## Receptor-type tyrosine-protein phosphatase R (PTPRR), Homo sapiens [Q15256]

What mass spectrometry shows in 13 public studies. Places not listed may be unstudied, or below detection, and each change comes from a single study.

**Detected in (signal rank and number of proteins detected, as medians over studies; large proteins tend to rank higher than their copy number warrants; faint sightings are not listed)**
- cerebrospinal fluid; rank 550 of 1000 (7 studies, 190 to 1000)
- prefrontal cortex; rank 4900 of 8500 (1 study)

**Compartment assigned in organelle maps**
- plasma membrane; iNeurons

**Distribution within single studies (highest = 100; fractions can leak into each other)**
- SEM cells 100, MOLT-16 cells 30, CCRF-CEM cells 28, P30-OHKUBO cells 26, down to REH cells 10

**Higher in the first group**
- Ngn2-induced neurons (18 days) vs hiPSCs — human hiPSC-derived Ngn2-induced neurons vs human hiPSCs — 9-fold (n=2)
- day 14 of neuronal induction vs undifferentiated iPSCs — human iPSC-derived cells carrying doxycycline-inducible NGN2, cultured feeder-free — quantified only in Day 14 neurons (n=3)
- day 21 of neuronal differentiation vs undifferentiated iPSCs — human KOLF2.1J iPSCs differentiated into neurons in culture — quantified only in day 21 (n=5)
- day 28 of neuronal differentiation vs undifferentiated iPSCs — human KOLF2.1J iPSCs differentiated into neurons in culture — quantified only in day 28 (n=5)